Arsenite methyltransferase (MGAL_10B025177), Mytilus galloprovincialis [A0A8B6F131]

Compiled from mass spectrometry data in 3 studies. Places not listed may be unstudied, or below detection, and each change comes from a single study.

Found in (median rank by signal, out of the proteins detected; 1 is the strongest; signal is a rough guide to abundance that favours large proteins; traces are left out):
gill	#760 of 3600 (1 study)
hemocytes	#670 of 1100 (1 study)
oocytes	#1300 of 2700 (1 study)